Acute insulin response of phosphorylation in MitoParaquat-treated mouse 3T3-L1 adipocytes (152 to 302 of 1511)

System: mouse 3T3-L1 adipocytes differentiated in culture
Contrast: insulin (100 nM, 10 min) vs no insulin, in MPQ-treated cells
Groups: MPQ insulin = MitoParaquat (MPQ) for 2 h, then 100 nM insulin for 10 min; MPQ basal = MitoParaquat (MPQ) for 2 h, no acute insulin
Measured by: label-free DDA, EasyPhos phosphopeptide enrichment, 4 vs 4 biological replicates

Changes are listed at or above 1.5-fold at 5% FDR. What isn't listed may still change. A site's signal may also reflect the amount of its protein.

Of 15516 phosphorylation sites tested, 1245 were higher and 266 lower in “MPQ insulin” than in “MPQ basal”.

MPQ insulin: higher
Aspscr1 S279 Tether containing UBX domain for GLUT4 [Q8VBT9]; 21×
Bod1l S1470 Biorientation of chromosomes in cell division protein 1-like 1 [E9Q6J5]; 21×
Atf7 T326 Cyclic AMP-dependent transcription factor ATF-7 [Q8R0S1]; 21×
Rai1 T1329 Retinoic acid-induced protein 1 [Q61818]; 20×
Akap12 S270 A-kinase anchor protein 12 [Q9WTQ5]; 20×
Herc1 S1406 HECT-type E3 ubiquitin transferase [E9PZP8]; 20×
Rgcc T111 Regulator of cell cycle RGCC [Q9DBX1]; 20×
Iws1 S667 Protein IWS1 homolog [Q8C1D8]; 20×
Snx2 T107 Sorting nexin-2 [Q9CWK8]; 20×
Amfr S542 E3 ubiquitin-protein ligase AMFR [Q9R049]; 19×
Mfsd8 S18 Major facilitator superfamily domain-containing protein 8 [Q8BH31]; 19×
Tbc1d2 T187 TBC1 domain family member 2A [B1AVH7]; 19×
Khdrbs1 S70 KH domain-containing, RNA-binding, signal transduction-associated protein 1 [Q60749]; 19×
Dennd4c S1648 DENN domain-containing protein 4C [A6H8H2]; 19×
Tbc1d4 S595 TBC1 domain family member 4 [Q8BYJ6]; 19×
Tnks1bp1 S1024 182 kDa tankyrase-1-binding protein [P58871]; 18×
Tex2 S265 Testis-expressed protein 2 [Q6ZPJ0]; 18×
Ahnak S4905 AHNAK nucleoprotein [E9Q616]; 18×
Phf3 S658 PHD finger protein 3 [B2RQG2]; 17×
Cmtm4 T208 CKLF-like MARVEL transmembrane domain-containing protein 4 [Q8CJ61]; 17×
Ankle2 S820 Ankyrin repeat and LEM domain-containing protein 2 [Q6P1H6]; 17×
Foxo1 S316 Forkhead box protein O1 [Q9R1E0]; 17×
Irf2bp2 T375 Interferon regulatory factor 2-binding protein 2 [E9Q1P8]; 17×
Caskin2 T919 Caskin-2 [Q8VHK1]; 16×
Cdkn2aip S124 CDKN2A-interacting protein [Q8BI72]; 16×
Hdgf S107 Hepatoma-derived growth factor [P51859]; 16×
Tpr S2223 Nucleoprotein TPR [F6ZDS4]; 16×
Sin3a S431 Paired amphipathic helix protein Sin3a [Q60520]; 15×
Wdr81 S1570 WD repeat-containing protein 81 [Q5ND34]; 15×
Wipf2 S267 WAS/WASL-interacting protein family member 2 [Q6PEV3]; 15×
Dmtn S29 Dematin [Q9WV69]; 15×
Arhgap35 S589 Rho GTPase-activating protein 35 [Q91YM2]; 15×
Gripap1 S620 GRIP1-associated protein 1 [Q8VD04]; 15×
Tns1 S1054 Tensin-1 [E9Q0S6]; 15×
Etv6 T165 Transcription factor ETV6 [P97360]; 15×
Mast2 S149 Microtubule-associated serine/threonine-protein kinase 2 [Q60592]; 14×
Hdgfl2 S450 Hepatoma-derived growth factor-related protein 2 [Q3UMU9]; 14×
Shc1 S139 SHC-transforming protein 1 [P98083]; 14×
Clcc1 S429 and/or S433 Chloride channel CLIC-like protein 1 [Q99LI2]; 14×
Mapk8ip3 S603 C-Jun-amino-terminal kinase-interacting protein 3 [Q9ESN9]; 14×
Nek9 T333 Serine/threonine-protein kinase Nek9 [Q8K1R7]; 14×
Crtc2 S493 CREB-regulated transcription coactivator 2 [Q3U182]; 14×
Tgoln1 T138 Trans-Golgi network integral membrane protein 1 [Q62313]; 13×
Crtc2 T502 CREB-regulated transcription coactivator 2 [Q3U182]; 13×
Fgfr1 S450 Fibroblast growth factor receptor 1 [P16092]; 13×
Mtss2 Y567 Protein MTSS 2 [Q6P9S0]; 13×
Araf S186 Serine/threonine-protein kinase A-Raf [P04627]; 13×
Bcl2l11 S73 Bcl-2-like protein 11 [O54918]; 13×
Phactr4 S145 Phosphatase and actin regulator 4 [Q501J7]; 13×
Mepce S126 7SK snRNA methylphosphate capping enzyme [Q8K3A9]; 13×
Ncor2 S67 Nuclear receptor corepressor 2 [Q9WU42]; 13×

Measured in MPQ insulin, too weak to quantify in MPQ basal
Strap T345 Serine-threonine kinase receptor-associated protein [Q9Z1Z2]; 4/4 replicates
Stx4 Y251 Syntaxin-4 [P70452]; 4/4 replicates
Dixdc1 S287 Dixin [Q80Y83]; 4/4 replicates
Prkag2 S157 5'-AMP-activated protein kinase subunit gamma-2 [Q91WG5]; 4/4 replicates
Rps6ka1 S358 Ribosomal protein S6 kinase alpha-1 [P18653]; 4/4 replicates
Stk11ip S444 Serine/threonine-protein kinase 11-interacting protein [Q3TAA7]; 4/4 replicates
Mier1 S120 Mesoderm induction early response protein 1 [Q5UAK0]; 4/4 replicates
Dennd1a S538 DENN domain-containing protein 1A [Q8K382]; 4/4 replicates
Agfg2 S162 Arf-GAP domain and FG repeat-containing protein 2 [Q80WC7]; 4/4 replicates
Akt2 S474 RAC-beta serine/threonine-protein kinase [Q60823]; 4/4 replicates
Tlnrd1 T10 Talin rod domain-containing protein 1 [Q9ERE8]; 4/4 replicates
Pip4k2b S326 Phosphatidylinositol 5-phosphate 4-kinase type-2 beta [Q80XI4]; 4/4 replicates
Ulk1 S538 Serine/threonine-protein kinase ULK1 [O70405]; 4/4 replicates
Slc20a2 S324 Sodium-dependent phosphate transporter 2 [Q80UP8]; 4/4 replicates
Bcl9 S872 B-cell CLL/lymphoma 9 protein [Q9D219]; 4/4 replicates
Ndel1 S215 and/or T219 Nuclear distribution protein nudE-like 1 [Q9ERR1]; 4/4 replicates
Sos1 S1213 Son of sevenless homolog 1 [Q62245]; 4/4 replicates
Palld S782 Palladin [Q9ET54]; 4/4 replicates
Slc4a2 T472 Anion exchange protein 2 [P13808]; 4/4 replicates
Tnks1bp1 S692 182 kDa tankyrase-1-binding protein [P58871]; 4/4 replicates
Raver1 S499 Ribonucleoprotein PTB-binding 1 [Q9CW46]; 4/4 replicates
Epb41l1 S721 Band 4.1-like protein 1 [Q9Z2H5]; 4/4 replicates
Caskin2 S904 Caskin-2 [Q8VHK1]; 4/4 replicates
Etv3 S245 and/or S250 ETS translocation variant 3 [Q8R4Z4]; 4/4 replicates
Aak1 S844 AP2-associated protein kinase 1 [Q3UHJ0]; 4/4 replicates
Washc2 S1003 WASH complex subunit 2 [Q6PGL7]; 4/4 replicates
Wiz S1347 Protein Wiz [O88286]; 4/4 replicates
Ppp1r18 S224 Phostensin [Q8BQ30]; 4/4 replicates
Myo5a S1650 Unconventional myosin-Va [Q99104]; 4/4 replicates
Ccdc50 S32 Coiled-coil domain-containing protein 50 [Q810U5]; 4/4 replicates
Sos1 T1208 Son of sevenless homolog 1 [Q62245]; 4/4 replicates
Ei24 S47 Etoposide-induced protein 2.4 [Q61070]; 4/4 replicates
Rai14 S399 Ankycorbin [Q9EP71]; 4/4 replicates
Eif4ebp2 S2 Eukaryotic translation initiation factor 4E-binding protein 2 [P70445]; 4/4 replicates
Itgb1bp1 S13 Integrin beta-1-binding protein 1 [O35671]; 4/4 replicates
Hbs1l S150 HBS1-like protein [Q69ZS7]; 4/4 replicates
Baiap2 S337 BAR/IMD domain-containing adapter protein 2 [Q8BKX1]; 4/4 replicates
Thoc5 T328 THO complex subunit 5 homolog [Q8BKT7]; 4/4 replicates
Irs1 Y1173 Insulin receptor substrate 1 [P35569]; 4/4 replicates
Gab1 Y660 GRB2-associated-binding protein 1 [Q9QYY0]; 4/4 replicates
Rragc T393 Ras-related GTP-binding protein C [Q99K70]; 4/4 replicates
Rfx5 S535 and/or S538 DNA-binding protein Rfx5 [Q9JL61]; 4/4 replicates
Trak1 S543 Trafficking kinesin-binding protein 1 [Q6PD31]; 4/4 replicates
Pde3b S507 cGMP-inhibited 3',5'-cyclic phosphodiesterase 3B [Q61409]; 4/4 replicates
Mon1a S79 Vacuolar fusion protein MON1 homolog A [Q6PDG8]; 4/4 replicates
Cfdp1 S66 Craniofacial development protein 1 [O88271]; 4/4 replicates
Akt3 S476 RAC-gamma serine/threonine-protein kinase [Q9WUA6]; 4/4 replicates
Gtf2i S103 General transcription factor II-I [Q9ESZ8]; 4/4 replicates
Bcl9 S884 B-cell CLL/lymphoma 9 protein [Q9D219]; 4/4 replicates
Thumpd3 S184 tRNA (guanine(6)-N(2))-methyltransferase THUMP3 [P97770]; 4/4 replicates

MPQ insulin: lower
Gprin3 Y334 G protein-regulated inducer of neurite outgrowth 3 [Q8BWS5]; 3.7×
Rrbp1 S187 Ribosome-binding protein 1 [Q99PL5]; 3.7×
P33monox S183 Putative monooxygenase p33MONOX [Q9DBN4]; 3.7×
Slc4a4 S255 Electrogenic sodium bicarbonate cotransporter 1 [O88343]; 3.7×
Sipa1l2 T1486 Signal-induced proliferation-associated 1-like protein 2 [Q80TE4]; 3.7×
Ppp1r3d S113 Protein phosphatase 1 regulatory subunit [A2AJW4]; 3.7×
Trim56 S448 E3 ubiquitin-protein ligase TRIM56 [Q80VI1]; 3.6×
Nfia S310 Nuclear factor 1 A-type [Q02780]; 3.5×
Ric1 T991 Guanine nucleotide exchange factor subunit RIC1 [Q69ZJ7]; 3.5×
Gys1 S711 Glycogen [starch] synthase, muscle [Q9Z1E4]; 3.5×
Lrrfip1 S84 Leucine-rich repeat flightless-interacting protein 1 [Q3UZ39]; 3.5×
Mrgbp S191 MRG/MORF4L-binding protein [Q9DAT2]; 3.4×
Hirip3 S339 HIRA-interacting protein 3 [Q8BLH7]; 3.3×
Pabpc4 S616 Polyadenylate-binding protein [Q6PHQ9]; 3.2×
MGI:2138299 S189 Ashwin [Q922M7]; 3.2×
Ensa S109 Alpha-endosulfine [P60840]; 3.2×
Plpp6 S67 Polyisoprenoid diphosphate/phosphate phosphohydrolase PLPP6 [Q9D4F2]; 3.2×
Trpm7 S554 Transient receptor potential cation channel subfamily M member 7 [Q923J1]; 3.2×
Ybx3 S328 Y-box-binding protein 3 [Q9JKB3]; 3.2×
Snap23 S110 Synaptosomal-associated protein 23 [O09044]; 3.2×
Palm T141 and/or T145 Paralemmin-1 [Q9Z0P4]; 3.2×
Iws1 T672 Protein IWS1 homolog [Q8C1D8]; 3.1×
Ptpn14 S620 Tyrosine-protein phosphatase non-receptor type 14 [Q62130]; 3.1×
Arid4b S839 AT-rich interactive domain-containing protein 4B [A2CG63]; 3.1×
Tns1 S1062 Tensin-1 [E9Q0S6]; 3.1×
Nrip1 S804 Nuclear receptor-interacting protein 1 [Q8CBD1]; 3.1×
Irf2bpl S204 Probable E3 ubiquitin-protein ligase IRF2BPL [Q8K3X4]; 3.1×
Irf2bpl T203 Probable E3 ubiquitin-protein ligase IRF2BPL [Q8K3X4]; 3.1×
Jade1 S804 Protein Jade-1 [Q6ZPI0]; 3×
Ksr1 T256 Kinase suppressor of Ras 1 [Q61097]; 3×
Zranb2 S288 Zinc finger Ran-binding domain-containing protein 2 [Q9R020]; 3×
Tbc1d10b S673 TBC1 domain family member 10B [Q8BHL3]; 3×
Pdzd8 S960 PDZ domain-containing protein 8 [B9EJ80]; 2.9×
Ksr1 T260 Kinase suppressor of Ras 1 [Q61097]; 2.9×
Sync S314 Syncoilin [Q9EPM5]; 2.9×
Tbc1d4 S604 TBC1 domain family member 4 [Q8BYJ6]; 2.8×
Tnks1bp1 S429 182 kDa tankyrase-1-binding protein [P58871]; 2.8×
Nrip1 S799 Nuclear receptor-interacting protein 1 [Q8CBD1]; 2.8×
Cic S774 Protein capicua homolog [Q924A2]; 2.8×
Kank2 T14 and/or S19 KN motif and ankyrin repeat domain-containing protein 2 [Q8BX02]; 2.8×
Serbp1 S63 SERPINE1 mRNA-binding protein 1 [Q9CY58]; 2.8×
Ccdc88a S1822 Girdin [Q5SNZ0]; 2.8×
Rbsn S225 Rabenosyn-5 [Q80Y56]; 2.7×
Cep170 T1047 Centrosomal protein of 170 kDa [Q6A065]; 2.7×
Znf106 S1040 Zinc finger protein 106 [O88466]; 2.7×
Sipa1l1 S1197 Signal-induced proliferation-associated 1-like protein 1 [Q8C0T5]; 2.7×
Snapin S10 SNARE-associated protein Snapin [Q9Z266]; 2.7×
Pom121 S409 Nuclear envelope pore membrane protein POM 121 [Q8K3Z9]; 2.7×
Ttc7b S673 Tetratricopeptide repeat protein 7B [E9Q6P5]; 2.7×
Epb41l3 T493 Band 4.1-like protein 3 [Q9WV92]; 2.7×